== Golm2, Protein GOLM2, Mus musculus ==

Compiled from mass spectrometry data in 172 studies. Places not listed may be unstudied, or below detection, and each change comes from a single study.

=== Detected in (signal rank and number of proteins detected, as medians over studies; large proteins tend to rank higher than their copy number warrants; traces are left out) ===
- Purkinje cells [#560 of 2600 (1 study)]
- cortical neurons [#1200 of 6500 (4 studies, 640 to 1600)]
- pancreatic islets [#1100 of 5700 (6 studies, 820 to 1900)]
- forebrain excitatory neurons [#1100 of 4700 (1 study)]
- MIN6 cells [#1200 of 5600 (2 studies, 1200 to 1300)]
- cortical cultures [#1400 of 4200 (1 study)]
- cortical cultures (Mus musculus with Human alphaherpesvirus 1) [#1500 of 4100 (1 study)]
- cerebrospinal fluid [#1000 of 1900 (4 studies, 24 to 1300)]
- tenocytes [#1900 of 6200 (1 study)]
- sublingual gland [#1500 of 3900 (1 study)]
- Neuro-2a cells [#2100 of 6900 (3 studies, 1300 to 3100)]
- colon epithelium (Mus musculus with Citrobacter rodentium) [#2100 of 6300 (1 study)]
- embryonic cerebral cortex [#2100 of 6200 (2 studies)]
- sperm [#1800 of 4200 (1 study)]
- spermatogonia [#2100 of 5900 (2 studies, 1700 to 2500)]
- ML-1 cells [#2300 of 7000 (1 study)]
- astrocytes [#2300 of 6800 (2 studies, 1300 to 3400)]
- podocytes [#2400 of 7400 (1 study)]
- fibroblasts [#2600 of 7900 (1 study)]
- forebrain [#2500 of 7600 (1 study)]
- mixed forebrain culture [#1700 of 3300 (1 study)]
- testis [#2800 of 8400 (3 studies, 1800 to 4500)]
- cortico-hippocampal neurons [#1900 of 3800 (1 study)]
- embryonic stem cells [#2400 of 5700 (6 studies, 1200 to 4500)]
- hippocampal neurons [#2800 of 7300 (2 studies, 2400 to 3100)]
- round spermatids [#2600 of 6100 (2 studies, 1900 to 3400)]
- cultured hippocampal neurons [#2300 of 4400 (1 study)]
- CGR8 cells [#2600 of 6000 (1 study)]
- spinal cord neural stem cells [#2600 of 5400 (1 study)]
- kidney tubules [#2700 of 6100 (2 studies, 2500 to 3000)]
- pancreatic epithelial cells [#2600 of 5400 (1 study)]
- cerebral cortex [#2900 of 6600 (7 studies, 1400 to 4100)]
- B16-F10 cells [#3100 of 7400 (1 study)]
- lens [#2000 of 3200 (1 study)]
- brain endothelial cells [#2600 of 4900 (4 studies, 1900 to 2800)]
- cerebellum [#3000 of 6600 (3 studies, 2900 to 4300)]
- lung fibroblasts [#3200 of 7100 (1 study)]
- calvarial osteoblasts [#2700 of 4800 (1 study)]
- dorsal root ganglion [#3500 of 7900 (3 studies, 1700 to 3600)]
- neural stem cells [#3100 of 6500 (2 studies, 2500 to 3800)]
- microglia [#3500 of 8000 (2 studies, 2900 to 4100)]
- hippocampus [#3200 of 6600 (10 studies, middle half 3000 to 3300)]
- thalamus [#3700 of 8800 (1 study)]
- hippocampal CA pyramidal cell layer [#2500 of 3800 (1 study)]
- mini-oocytes [#3200 of 6000 (1 study)]
- inhibitory forebrain neurons [#2600 of 3800 (1 study)]
- circle of Willis [#2600 of 4000 (1 study)]
- brain [#3400 of 6500 (16 studies, middle half 3100 to 3900)]
- colon epithelial cells [#3200 of 5800 (2 studies, 2900 to 3600)]
- dentate gyrus granule cell layer [#2600 of 3700 (1 study)]
- embryonic fibroblasts [#3500 of 6900 (12 studies, middle half 3000 to 4300)]
- neuroblastoma tumor [#3900 of 8200 (2 studies)]
- ovary [#3800 of 7900 (1 study)]
- prefrontal cortex [#3400 of 6300 (2 studies, 2600 to 4200)]
- small cell lung cancer cells [#3300 of 5700 (1 study)]
- primary neurons [#4200 of 9200 (1 study)]
- cortex [#3600 of 6700 (1 study)]
- proximal colon [#3400 of 5900 (1 study)]
- retina [#3800 of 7300 (3 studies, 2100 to 4500)]
- intestinal epithelial cells [#3800 of 7300 (1 study)]
- cortical GFP-negative cells [#3100 of 4700 (1 study)]
- striatum [#4100 of 7800 (3 studies, 3100 to 5100)]
- kidney glomerulus [#4400 of 8800 (1 study)]
- hypothalamus [#3700 of 6300 (5 studies, 2300 to 4500)]
- glomeruli [#4700 of 9700 (1 study)]
- B16 cells [#3600 of 5600 (1 study)]
- lung [#4000 of 6600 (9 studies, middle half 3400 to 4700)]
- kidney [#4300 of 7400 (7 studies, 3100 to 5200)]
- embryo head [#4400 of 7400 (1 study)]
- spinal cord stem cell cultures [#4500 of 7700 (1 study)]
- liver [#4400 of 6600 (3 studies, 3100 to 6000)]
- spermatocytes [#4700 of 7000 (1 study)]
- mammary xenograft tumor (Homo sapiens with Mus musculus) [#5100 of 8100 (1 study)]
- hepatoma cells [#5200 of 8600 (1 study)]
- pluripotent stem cells [#4800 of 7000 (1 study)]
- somites [#5200 of 7500 (1 study)]
- thoracic aorta [#5400 of 7900 (1 study)]
- Hepa 1-6 cells [#5400 of 7800 (1 study)]

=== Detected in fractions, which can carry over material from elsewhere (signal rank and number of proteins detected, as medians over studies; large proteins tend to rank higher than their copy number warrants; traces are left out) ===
- embryonic stem cells, cell surface [#170 of 1000 (1 study)]
- brain microvessels, microvascular fragments [#2000 of 9100 (1 study)]

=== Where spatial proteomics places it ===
- endoplasmic reticulum and golgi apparatus [E14TG2a cells]

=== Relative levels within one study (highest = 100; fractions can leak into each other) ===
- kidney 100, brain 98, liver 45
- dorsal root ganglion 100, dorsal spinal cord 35
- fractions of neural stem cells: nucleus 100, whole 97, cytosol 43
- fractions of 4T1 cells: motile vesicles 100, 2800 g pellet 55, blebbisomes 17, large extracellular vesicles 11, down to small extracellular vesicles 8

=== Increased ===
- primary B cells from mouse lymph nodes | activated vs naive | quantified only in Activated control (n=3)
- primary CD4+ T cells from mice transduced with an empty vector | CD3/CD28 activation for 24 h vs non-stimulated, empty vector | 1.5-fold (n=4)
- primary CD4+ T cells from mice transduced with an empty vector | CD3/CD28 activation for 48 h vs non-stimulated, empty vector | 2-fold (n=4)
- EpCAM+ colonic epithelial cells sorted from distal colon of C57BL/6 mice | wild-type C. rodentium-attached cells (6 dpi) vs uninfected | 1.5-fold (n=3)
- mouse embryonic fibroblasts and early iPSC colonies during reprogramming with Yamanaka factors | CYLD-deficient vs wild-type, day 3 of reprogramming | 2.2-fold (n=3)
- mouse embryonic fibroblasts and early iPSC colonies during reprogramming with Yamanaka factors | CYLD-deficient vs wild-type, day 4 of reprogramming | 2.4-fold (n=3)
- mouse embryonic stem cells (E14TG2a) differentiated towards epiblast-like cells | 48 h of epiblast-like cell induction vs untreated | 1.6-fold (n=4)
- mouse E14Tg2a embryonic stem cells | serum/LIF steady state vs 2iL ground state | quantified only in SL steady state (n=3)
- mouse E14Tg2a embryonic stem cells | 2iL to serum/LIF for 7 days vs 2iL | quantified only in SL day 7 (n=3)
- mouse embryonic stem cell-derived gastruloids | 120 h vs 0 h | 1.8-fold (n=3)
- cultured primary mouse mast cells | IL-4 vs untreated | 2.3-fold (n=4)
- cultured primary mouse mast cells | IgE and IL-4 vs untreated | 2.6-fold (n=4)
- oocyte-like cells (mini-oocytes) induced in culture from mouse embryonic stem cells vs fully grown oocytes collected from ovaries of mice | 4F mini-oocytes (day 21) vs in vivo fully grown oocytes | 3.4-fold (n=3)
- oocyte-like cells (mini-oocytes) induced in culture from mouse embryonic stem cells vs fully grown oocytes collected from ovaries of mice | 8F mini-oocytes (day 21) vs in vivo fully grown oocytes | 2.6-fold (n=3)
- islets of Langerhans from young adult mice | beta-cell Atg7 knockout vs littermate control | 1.3-fold (n=3)
- sciatic nerve of 4-week-old male mice | spared nerve injury vs sham surgery, 14 days after | 1.8-fold (n=6)

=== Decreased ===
- brain of C57BL/6J mice | 4 weeks vs 1 week of age | 2.4-fold (n=9)
- mouse embryonic fibroblasts and early iPSC colonies during reprogramming with Yamanaka factors | day 3 vs day 0 of reprogramming, wild-type | 3.1-fold (n=3)
- mouse Hepa1-6 hepatoma cells | 6-AN/Cys@ZIF-8 (24 h) vs untreated | 1.6-fold (n=4)
- whole lenses of postnatal day 1 C57BL/6J mice vs whole lenses of embryonic day 15.5 C57BL/6J mice | postnatal day 1 vs embryonic day 15.5, wild type | 1.4-fold (n=3)
- quiescent primary lung fibroblasts from mice, grown to confluence in culture | 450 mOsm/l medium vs 350 mOsm/l control, both at 37 °C | 1.6-fold (n=2)
- cultured primary mouse mast cells | IgE, IL-4 and IL-33 vs untreated | 1.8-fold (n=4)
- primary hepatocytes isolated from liver of adult male C57BL/6NTac mice and 2D-cultured vs liver of adult male C57BL/6NTac mice | 24 h 2D culture of primary hepatocytes vs whole liver | quantified only in Liver (n=8)
- proximal colon of mice | treated vs untreated | 1.9-fold (n=8)

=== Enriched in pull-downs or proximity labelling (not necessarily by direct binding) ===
- EU-RNA click-chemistry pull-downs from mouse embryonic stem cells | EU-labelled vs no-EU control, 6 h of NANOG degradation | quantified only in EU 6 h (n=3)

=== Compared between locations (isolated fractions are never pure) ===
- extracellular vesicles from mouse 4T1 breast cancer cells | MoVes vs small EVs | 14-fold higher (n=3)
- extracellular vesicles from mouse 4T1 breast cancer cells | MoVes vs large EVs | 7.5-fold higher (n=3)
- Mus musculus | isolated brain endothelial cells vs full brain tissue | 1.8-fold higher (n=4)
- Mus musculus | dorsal spinal cord vs dorsal root ganglia | 2.9-fold lower (n=6)
- Mus musculus nuclear extract | kidney vs liver, ZT4 | quantified only in Kidney ZT4 (n=3)
- Mus musculus | liver vs brain | 2.2-fold lower (n=2)
- mouse neural stem cells | nucleus vs cytosol | 2.1-fold higher (n=4)

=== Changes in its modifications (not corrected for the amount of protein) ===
- S365 phosphorylation (Q6P2L7): mouse 3T3-L1 adipocytes differentiated in culture | TNF vs untreated, both insulin-stimulated | 2.7-fold higher (n=4)
- S365 phosphorylation (Q6P2L7): cortex of 4-6 week-old mice | TrkC D240A;D242A knock-in vs wild type | 1.8-fold lower (n=4)